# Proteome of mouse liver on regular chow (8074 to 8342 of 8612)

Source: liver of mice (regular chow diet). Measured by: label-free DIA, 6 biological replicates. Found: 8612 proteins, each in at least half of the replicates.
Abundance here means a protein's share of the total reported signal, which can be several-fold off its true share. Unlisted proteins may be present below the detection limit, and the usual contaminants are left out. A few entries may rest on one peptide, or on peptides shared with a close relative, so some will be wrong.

gene,accession,protein,share (ppm),detected in
Selenom,Q8VHC3,Selenoprotein M,0.54,4/6
Nsd2,Q8BVE8,Histone-lysine N-methyltransferase NSD2,0.54,4/6
Znf280c,Q6P3Y5,Zinc finger protein 280C,0.54,3/6
Gm14295,A2ART0,Predicted gene 14391,0.54,4/6
Wbp1l,Q8BGW2,WW domain binding protein 1-like,0.54,6/6
Tbc1d25,A1A5B6,TBC1 domain family member 25,0.53,6/6
Clcn6,O35454,H(+)/Cl(-) exchange transporter 6,0.53,5/6
Ctdspl,P58465,CTD small phosphatase-like protein,0.53,4/6
Stk17b,Q8BG48,Serine/threonine-protein kinase 17B,0.53,6/6
Rrm2,P11157,Ribonucleoside-diphosphate reductase subunit M2,0.53,6/6
Fbxl3,Q8C4V4,F-box/LRR-repeat protein 3,0.53,5/6
Tead3,P70210,Transcriptional enhancer factor TEF-5,0.53,4/6
Arid4b,A2CG63,AT-rich interactive domain-containing protein 4B,0.53,6/6
Mafk,Q61827,Transcription factor MafK,0.53,5/6
Mrgbp,Q9DAT2,MRG/MORF4L-binding protein,0.53,6/6
Upf3a,Q3ULJ3,UPF3 regulator of nonsense transcripts homolog A (Yeast),0.53,5/6
Npnt,Q91V88,Nephronectin,0.52,6/6
Ndufa4l2,Q4FZG9,NADH dehydrogenase [ubiquinone] 1 alpha subcomplex subunit 4-like 2,0.52,3/6
Tlr7,P58681,Toll-like receptor 7,0.52,3/6
Ankrd11,E9Q4F7,Ankyrin repeat domain-containing protein 11,0.52,6/6
Slc2a8,Q9JIF3,"Solute carrier family 2, facilitated glucose transporter member 8",0.52,6/6
Rsc1a1,Q9ER99,Regulatory solute carrier protein family 1 member 1,0.52,5/6
Isg20,Q9JL16,Interferon-stimulated gene 20 kDa protein,0.52,4/6
Malt1,Q2TBA3,Mucosa-associated lymphoid tissue lymphoma translocation protein 1 homolog,0.52,6/6
Tubgcp5,Q8BKN5,Gamma-tubulin complex component 5,0.52,6/6
Npr3,P70180,Atrial natriuretic peptide receptor 3,0.52,6/6
Mknk2,Q8CDB0,MAP kinase-interacting serine/threonine-protein kinase 2,0.52,5/6
Ogg1,O08760,N-glycosylase/DNA lyase,0.52,4/6
Ptpn4,Q9WU22,Tyrosine-protein phosphatase non-receptor type 4,0.52,5/6
Map3k6,Q9WTR2,Mitogen-activated protein kinase kinase kinase 6,0.52,4/6
Btrc,Q3ULA2,F-box/WD repeat-containing protein 1A,0.52,5/6
Clcn4,Q61418,H(+)/Cl(-) exchange transporter 4,0.52,3/6
Snrnp48,Q9D361,U11/U12 small nuclear ribonucleoprotein 48 kDa protein,0.52,6/6
Vwce,Q3U515,von Willebrand factor C and EGF domain-containing protein,0.52,6/6
Arhgap30,Q640N3,Rho GTPase-activating protein 30,0.51,6/6
Megf6,Q80V70,Multiple epidermal growth factor-like domains protein 6,0.51,4/6
Ctsk,P55097,Cathepsin K,0.51,6/6
Josd1,Q9DBJ6,Josephin-1,0.51,6/6
Wdcp,Q6NV72,WD repeat and coiled-coil-containing protein,0.51,5/6
Znf445,Q8R2V3,Zinc finger protein 445,0.51,4/6
Agtr1a,P29754,Type-1 angiotensin II receptor A,0.51,4/6
Lrig1,P70193,Leucine-rich repeats and immunoglobulin-like domains protein 1,0.51,3/6
Rusc2,Q80U22,AP-4 complex accessory subunit RUSC2,0.51,5/6
Adgrl4,Q923X1,Adhesion G protein-coupled receptor L4,0.51,6/6
Ighv2-9-1,A0A075B697,Immunoglobulin heavy variable 2-9-1,0.51,6/6
Klhl11,Q8CE33,Kelch-like protein 11,0.51,6/6
F8,Q06194,Coagulation factor VIII,0.5,5/6
Slc5a1,Q8C3K6,Sodium/glucose cotransporter 1,0.5,6/6
Cdk5rap2,Q8K389,CDK5 regulatory subunit-associated protein 2,0.5,4/6
Rnf166,Q3U9F6,E3 ubiquitin-protein ligase RNF166,0.5,6/6
Rab40c,Q8VHQ4,Ras-related protein Rab-40C,0.5,5/6
Crlf2,Q8CII9,Cytokine receptor-like factor 2,0.5,4/6
Pcyox1l,Q8C7K6,Prenylcysteine oxidase 1-like,0.5,6/6
Zbtb43,Q9DAI4,Zinc finger and BTB domain-containing protein 43,0.5,4/6
Setx,A2AKX3,Probable helicase senataxin,0.5,6/6
Eurl,Q9D7G4,Protein EURL homolog,0.5,6/6
Prkch,P23298,Protein kinase C eta type,0.49,3/6
Smdt1,Q9DB10,"Essential MCU regulator, mitochondrial",0.49,3/6
Wdfy1,E9Q4P1,WD repeat and FYVE domain-containing protein 1,0.49,5/6
Chd3,B1AR17,DNA helicase,0.49,4/6
Paip2,Q9D6V8,Polyadenylate-binding protein-interacting protein 2,0.49,4/6
Cldn14,Q9Z0S3,Claudin-14,0.49,6/6
Ppp2ca,P63330,Serine/threonine-protein phosphatase 2A catalytic subunit alpha isoform,0.49,5/6
Znf668,Q8K2R5,Zinc finger protein 668,0.49,6/6
Fbh1,Q8K2I9,F-box DNA helicase 1,0.49,6/6
Senp1,P59110,Sentrin-specific protease 1,0.49,4/6
Abca8a,Q8K442,ABC-type organic anion transporter ABCA8A,0.49,4/6
Xpr1,Q9Z0U0,Solute carrier family 53 member 1,0.49,5/6
Mllt10,O54826,Protein AF-10,0.49,6/6
Abi3bp,A0A338P6S8,ABI family member 3 binding protein,0.49,6/6
Fli1,P26323,Friend leukemia integration 1 transcription factor,0.49,5/6
St6galnac6,Q9JM95,"Alpha-N-acetylgalactosaminide alpha-2,6-sialyltransferase 6",0.48,4/6
Rbis,Q0VG62,Ribosomal biogenesis factor,0.48,6/6
Tdp1,Q8BJ37,Tyrosyl-DNA phosphodiesterase 1,0.48,6/6
Ccnl1,Q52KE7,Cyclin-L1,0.48,5/6
Nxn,P97346,Nucleoredoxin,0.48,4/6
Pdlim2,Q8R1G6,PDZ and LIM domain protein 2,0.48,6/6
Rnf138,Q9CQE0,E3 ubiquitin-protein ligase RNF138,0.48,4/6
Tm2d1,Q99MB3,TM2 domain-containing protein 1,0.48,6/6
Fgf2,P15655,Fibroblast growth factor 2,0.48,6/6
Klhl2,Q8JZP3,Kelch-like protein 2,0.48,4/6
Gpr143,P70259,G-protein coupled receptor 143,0.48,3/6
Sfn,O70456,14-3-3 protein sigma,0.48,4/6
Nr1d2,Q60674,Nuclear receptor subfamily 1 group D member 2,0.48,5/6
Kdm8,Q9CXT6,Bifunctional peptidase and arginyl-hydroxylase JMJD5,0.48,5/6
Limch1,Q3UH68,LIM and calponin homology domains-containing protein 1,0.48,3/6
Alkbh8,Q80Y20,tRNA (carboxymethyluridine(34)-5-O)-methyltransferase ALKBH8,0.48,4/6
Znf451,Q8C0P7,E3 SUMO-protein ligase ZNF451,0.48,5/6
Zfp707,D3Z445,Zinc finger protein 707,0.48,4/6
Dpf3,P58269,Zinc finger protein DPF3,0.47,6/6
Igkv8-27,A0A075B5N4,Immunoglobulin kappa chain variable 8-27,0.47,6/6
Mob3a,Q8BSU7,MOB kinase activator 3A,0.47,4/6
Cenatac,Q4VA36,Centrosomal AT-AC splicing factor,0.47,3/6
Cep68,Q8C0D9,Centrosomal protein of 68 kDa,0.47,6/6
Wdr62,Q3U3T8,WD repeat-containing protein 62,0.47,6/6
Usp22,Q5DU02,Ubiquitin carboxyl-terminal hydrolase 22,0.47,3/6
Lig4,Q8BTF7,DNA ligase 4,0.47,6/6
Dffb,O54788,DNA fragmentation factor subunit beta,0.47,3/6
Pirb,P97484,Paired immunoglobulin-like receptor B,0.47,5/6
Rtkn,Q8C6B2,Rhotekin,0.46,6/6
Coa8,Q9CQW7,Cytochrome c oxidase assembly factor 8,0.46,5/6
Mier3,Q3UHF3,Mesoderm induction early response protein 3,0.46,6/6
Cnnm2,Q3TWN3,Metal transporter CNNM2,0.46,3/6
Katnb1,Q8BG40,Katanin p80 WD40 repeat-containing subunit B1,0.46,5/6
Marco,Q60754,Macrophage receptor MARCO,0.46,6/6
Sesn3,Q9CYP7,Sestrin-3,0.46,5/6
Cadm4,Q8R464,Cell adhesion molecule 4,0.46,4/6
Bend3,Q6PAL0,BEN domain-containing protein 3,0.46,6/6
Ppp1r3c,Q7TMB3,Protein phosphatase 1 regulatory subunit 3C,0.46,4/6
Adcy4,Q91WF3,Adenylate cyclase type 4,0.46,6/6
Mettl6,Q8BVH9,tRNA N(3)-cytidine methyltransferase METTL6,0.46,4/6
Rit1,P70426,GTP-binding protein Rit1,0.46,6/6
Mapk8ip3,Q9ESN9,C-Jun-amino-terminal kinase-interacting protein 3,0.46,5/6
Rftn1,Q6A0D4,Raftlin,0.46,6/6
Tnks,Q6PFX9,Poly [ADP-ribose] polymerase tankyrase-1,0.46,3/6
Lrrc20,Q8CI70,Leucine-rich repeat-containing protein 20,0.46,3/6
Rassf2,Q8BMS9,Ras association domain-containing protein 2,0.45,6/6
Zcchc7,B1AX39,Zinc finger CCHC domain-containing protein 7,0.45,6/6
Rnf6,Q9DBU5,E3 ubiquitin-protein ligase RNF6,0.45,6/6
Vgll4,Q80V24,Transcription cofactor vestigial-like protein 4,0.45,6/6
Gnptab,Q69ZN6,N-acetylglucosamine-1-phosphotransferase subunits alpha/beta,0.45,4/6
Fzr1,Q9R1K5,Fizzy-related protein homolog,0.45,6/6
Nsd1,O88491,"Histone-lysine N-methyltransferase, H3 lysine-36 specific",0.45,6/6
Angptl4,Q9Z1P8,Angiopoietin-related protein 4,0.45,6/6
Sgtb,Q8VD33,Small glutamine-rich tetratricopeptide repeat-containing protein beta,0.45,6/6
Syn2,Q64332,Synapsin-2,0.45,3/6
Sh3bp5l,Q99LH9,SH3 domain-binding protein 5-like,0.45,5/6
Abhd17c,Q8VCV1,Alpha/beta hydrolase domain-containing protein 17C,0.45,3/6
Foxo3,Q9WVH4,Forkhead box protein O3,0.45,5/6
Per1,O35973,Period circadian protein homolog 1,0.45,6/6
Prex2,Q3LAC4,"Phosphatidylinositol 3,4,5-trisphosphate-dependent Rac exchanger 2 protein",0.45,5/6
Mtrr,Q8C1A3,Methionine synthase reductase,0.45,3/6
F2r,P30558,Proteinase-activated receptor 1,0.44,5/6
Ighv1-78,A0A075B674,Immunoglobulin heavy variable 1-78,0.44,3/6
Unkl,Q5FWH2,Putative E3 ubiquitin-protein ligase UNKL,0.44,4/6
Taf13,P61216,Transcription initiation factor TFIID subunit 13,0.44,6/6
Fbxo33,Q8VE08,F-box only protein 33,0.44,6/6
Csnk1g1,Q8BTH8,Casein kinase I isoform gamma-1,0.44,3/6
Tomm5,B1AXP6,Mitochondrial import receptor subunit TOM5 homolog,0.44,6/6
Acbd4,E9Q289,Acyl-Coenzyme A binding domain containing 4,0.44,6/6
Phf1,Q9Z1B8,PHD finger protein 1,0.44,5/6
Phf12,Q5SPL2,PHD finger protein 12,0.44,6/6
Ltbr,P50284,Tumor necrosis factor receptor superfamily member 3,0.44,6/6
Arrdc1,Q99KN1,Arrestin domain-containing protein 1,0.44,5/6
Setdb2,Q8C267,Histone-lysine N-methyltransferase SETDB2,0.44,3/6
Kics2,Q6P1I3,KICSTOR subunit 2,0.44,6/6
Smurf1,Q9CUN6,E3 ubiquitin-protein ligase SMURF1,0.44,5/6
Rab11fip3,Q8CHD8,Rab11 family-interacting protein 3,0.44,5/6
Cela1,Q91X79,Chymotrypsin-like elastase family member 1,0.43,5/6
2200002D01Rik,Q9D809,RIKEN cDNA 2200002D01 gene,0.43,5/6
Clec6a,Q9JKF4,C-type lectin domain family 6 member A,0.43,4/6
Rundc1,Q0VDN7,RUN domain-containing protein 1,0.43,4/6
Slc43a2,Q8CGA3,Large neutral amino acids transporter small subunit 4,0.43,6/6
Zc3h8,Q9JJ48,Zinc finger CCCH domain-containing protein 8,0.43,4/6
Nova2,A0A1W2P872,RNA-binding protein Nova-2,0.43,6/6
Znf654,Q9DAU9,Zinc finger protein 654,0.43,5/6
Tspan15,F7BWT7,Tetraspanin-15,0.43,6/6
Map1b,P14873,Microtubule-associated protein 1B,0.43,5/6
Tmem101,Q91VP7,Transmembrane protein 101,0.42,5/6
Trmt2b,Q8BQJ6,tRNA (uracil-5-)-methyltransferase homolog B,0.42,6/6
Ppp1r13l,Q5I1X5,RelA-associated inhibitor,0.42,6/6
Zfp36,P22893,mRNA decay activator protein ZFP36,0.42,4/6
Fstl1,Q62356,Follistatin-related protein 1,0.42,4/6
Glt28d2,Q8BML3,N-acetylglucosaminyldiphosphodolichol N-acetylglucosaminyltransferase,0.42,4/6
Plscr4,P58196,Phospholipid scramblase 4,0.42,4/6
Ciz1,Q8VEH2,CDKN1A interacting zinc finger protein 1,0.42,4/6
Gpsm2,Q8VDU0,G-protein-signaling modulator 2,0.42,4/6
Cabin1,G3X8Q1,Calcineurin binding protein 1,0.41,6/6
Gnao1,P18872,Guanine nucleotide-binding protein G(o) subunit alpha,0.41,4/6
Zeb1,Q64318,Zinc finger E-box-binding homeobox 1,0.41,5/6
Znf263,Q8CF60,Zinc finger protein 263,0.41,5/6
Atp1b2,P14231,Sodium/potassium-transporting ATPase subunit beta-2,0.41,3/6
Atp13a2,Q9CTG6,Polyamine-transporting ATPase 13A2,0.41,6/6
Gimap7,Q8R379,"GTPase, IMAP family member 7",0.41,5/6
Endov,Q8C9A2,Endonuclease V,0.41,5/6
Svep1,A2AVA0,"Sushi, von Willebrand factor type A, EGF and pentraxin domain-containing protein 1",0.41,5/6
Lysmd4,Q8CC84,LysM and putative peptidoglycan-binding domain-containing protein 4,0.41,4/6
Brwd1,Q921C3,Bromodomain and WD repeat-containing protein 1,0.41,3/6
Nudt15,Q8BG93,Nucleotide triphosphate diphosphatase NUDT15,0.41,5/6
Trpv2,Q9WTR1,Transient receptor potential cation channel subfamily V member 2,0.41,4/6
Kcp,Q3U492,Kielin/chordin-like protein,0.41,4/6
Tfpi,O54819,Tissue factor pathway inhibitor,0.4,3/6
Klhl20,Q8VCK5,Kelch-like protein 20,0.4,4/6
Manbal,Q9D8X0,Protein MANBAL,0.4,5/6
Igh-VJ558,P01758,Ig heavy chain V region 108A,0.4,4/6
Med21,Q9CQ39,Mediator of RNA polymerase II transcription subunit 21,0.4,5/6
Ice2,Q3UZ18,Little elongation complex subunit 2,0.4,6/6
Ifnar1,P33896,Interferon alpha/beta receptor 1,0.4,3/6
Il3ra,P26952,Interleukin-3 receptor subunit alpha,0.4,3/6
Rnf220,Q6PDX6,E3 ubiquitin-protein ligase Rnf220,0.4,4/6
Trappc2,Q9CQP2,Trafficking protein particle complex subunit 2,0.4,3/6
Gramd1a,Q8VEF1,Protein Aster-A,0.4,4/6
Dnajc4,Q9D844,DnaJ homolog subfamily C member 4,0.4,4/6
C5ar2,Q8BW93,C5a anaphylatoxin chemotactic receptor 2,0.39,4/6
Rpp21,Q8R040,Ribonuclease P protein subunit p21,0.39,5/6
Axin1,O35625,Axin-1,0.39,4/6
Recql5,Q8VID5,ATP-dependent DNA helicase Q5,0.39,6/6
Cd72,P21855,B-cell differentiation antigen CD72,0.39,6/6
Pbx2,O35984,Pre-B-cell leukemia transcription factor 2,0.39,6/6
Filip1,Q9CS72,Filamin-A-interacting protein 1,0.39,3/6
Zfp729a,Q4QQP3,Zinc finger protein 729a,0.39,6/6
St14,P56677,Suppressor of tumorigenicity 14 protein homolog,0.39,6/6
Chic2,Q9D9G3,Cysteine-rich hydrophobic domain-containing protein 2,0.38,3/6
Hnf1b,P27889,Hepatocyte nuclear factor 1-beta,0.38,6/6
Rhbdd3,Q8BP97,Rhomboid domain-containing protein 3,0.38,4/6
Zfp970,Q08BU3,OTTMUSG00000016588 protein,0.38,6/6
Slc22a26,Q91WJ2,"Solute carrier family 22 (organic cation transporter), member 26",0.38,4/6
Hvcn1,Q3U2S8,Voltage-gated hydrogen channel 1,0.38,4/6
Zfp644,E9QA22,Zinc finger protein 644,0.38,5/6
Pola1,P33609,DNA polymerase alpha catalytic subunit,0.38,3/6
Smap,Q9R0P4,Small acidic protein,0.38,6/6
Trim31,Q8R0K2,E3 ubiquitin-protein ligase TRIM31,0.37,3/6
Znf639,Q99KZ6,Zinc finger protein 639,0.37,3/6
Ipp,P28575,Actin-binding protein IPP,0.37,4/6
Kirrel1,Q80W68,Kin of IRRE-like protein 1,0.37,5/6
Esco1,Q69Z69,N-acetyltransferase ESCO1,0.37,6/6
Icmt,Q9EQK7,Protein-S-isoprenylcysteine O-methyltransferase,0.37,5/6
2310050C09Rik,G5E8Z3,RIKEN cDNA 2310050C09 gene,0.37,4/6
Senp6,Q6P7W0,Sentrin-specific protease 6,0.37,6/6
Cyp4f3,Q99N16,Cytochrome P450 4F3,0.37,5/6
Rasa2,P58069,Ras GTPase-activating protein 2,0.37,6/6
Wsb2,O54929,WD repeat and SOCS box-containing protein 2,0.37,3/6
Mkrn1,Q9QXP6,E3 ubiquitin-protein ligase makorin-1,0.37,3/6
Clk1,P22518,Dual specificity protein kinase CLK1,0.37,6/6
Insig2,Q91WG1,Insulin-induced gene 2 protein,0.37,4/6
Ezh1,P70351,Histone-lysine N-methyltransferase EZH1,0.37,6/6
Shank2,Q80Z38,SH3 and multiple ankyrin repeat domains protein 2,0.37,5/6
Lrrc42,Q8R2U7,Leucine-rich repeat-containing protein 42,0.36,4/6
Ces1a,E9PYP1,Carboxylic ester hydrolase,0.36,5/6
Zfhx3,Q61329,Zinc finger homeobox protein 3,0.36,4/6
Derl3,Q9D8K3,Derlin-3,0.36,4/6
Supt7l,Q9CZV5,STAGA complex 65 subunit gamma,0.36,3/6
Trim12a,Q99PQ1,Tripartite motif-containing protein 12A,0.36,4/6
Calhm2,Q8VEC4,Calcium homeostasis modulator protein 2,0.36,3/6
Xxylt1,Q3U4G3,Xyloside xylosyltransferase 1,0.36,3/6
Trak2,Q6P9N8,"Trafficking protein, kinesin binding 2",0.36,4/6
St3gal6,Q8VIB3,"Type 2 lactosamine alpha-2,3-sialyltransferase",0.36,6/6
Ppp2r3c,Q9JK24,Serine/threonine-protein phosphatase 2A regulatory subunit B'' subunit gamma,0.36,6/6
Plxdc1,Q91ZV7,Plexin domain-containing protein 1,0.36,6/6
4932415D10Rik,A0A1W2P6U8,RIKEN cDNA 4932415D10 gene,0.36,5/6
Rusc1,Q8BG26,AP-4 complex accessory subunit RUSC1,0.36,3/6
Tcf20,Q9EPQ8,Transcription factor 20,0.35,4/6
Selenow,P63300,Selenoprotein W,0.35,6/6
Ccnl2,Q9JJA7,Cyclin-L2,0.35,6/6
Slc8a1,P70414,Sodium/calcium exchanger 1,0.35,3/6
Abcg1,Q64343,ATP-binding cassette sub-family G member 1,0.35,4/6
Ppp1r15b,Q8BFW3,Protein phosphatase 1 regulatory subunit 15B,0.35,3/6
Dyrk2,Q5U4C9,Dual specificity tyrosine-phosphorylation-regulated kinase 2,0.35,3/6
Gstcd,Q5RL51,Glutathione S-transferase C-terminal domain-containing protein,0.35,6/6
Myl6b,Q8CI43,Myosin light chain 6B,0.35,4/6
Irf8,P23611,Interferon regulatory factor 8,0.35,3/6
Kdm6a,O70546,Lysine-specific demethylase 6A,0.35,3/6
Tmco4,Q91WU4,Transmembrane and coiled-coil domain-containing protein 4,0.35,5/6
Igkc,P01837,Immunoglobulin kappa constant,0.34,5/6
Rb1,P13405,Retinoblastoma-associated protein,0.34,6/6
Ckmt1,P30275,"Creatine kinase U-type, mitochondrial",0.34,4/6
Tmem39b,Q810L4,Transmembrane protein 39B,0.34,4/6
Osbpl7,A2A716,Oxysterol-binding protein,0.34,3/6
Paat,Q9D2Q3,ATPase PAAT,0.34,6/6
Upk1b,Q9Z2C6,Uroplakin-1b,0.34,5/6
Kiaa0232,Q80U59,Uncharacterized protein KIAA0232,0.34,5/6
Sell,P18337,L-selectin,0.34,3/6
Kbtbd4,Q8R179,Kelch repeat and BTB domain-containing protein 4,0.34,5/6
Pknox1,O70477,Homeobox protein PKNOX1,0.34,5/6
Rnf34,Q99KR6,E3 ubiquitin-protein ligase RNF34,0.34,6/6
Sipa1l2,Q80TE4,Signal-induced proliferation-associated 1-like protein 2,0.34,6/6
Robo4,Q8C310,Roundabout homolog 4,0.34,5/6
Cdk20,Q9JHU3,Cyclin-dependent kinase 20,0.34,4/6
Usp36,B1AQJ2,Ubiquitin carboxyl-terminal hydrolase 36,0.34,5/6